**Pnrc1 (Proline-rich nuclear receptor coactivator 1), Mus musculus**

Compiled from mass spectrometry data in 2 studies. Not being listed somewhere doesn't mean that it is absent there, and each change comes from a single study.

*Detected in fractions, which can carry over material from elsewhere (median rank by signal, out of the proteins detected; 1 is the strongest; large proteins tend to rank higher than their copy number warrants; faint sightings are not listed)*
* bone marrow neutrophils, neutrophil extracellular traps  no. 540 of 4600 (1 study)
* bone marrow neutrophils, neutrophil extracellular traps (Mus musculus with SFTS virus)  no. 630 of 4200 (1 study)

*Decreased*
* CD3/CD28 activation for 24 h vs non-stimulated, empty vector — primary CD4+ T cells from mice transduced with an empty vector — 1.9x (n=4)
* CD3/CD28 activation for 48 h vs non-stimulated, empty vector — primary CD4+ T cells from mice transduced with an empty vector — 1.7x (n=4)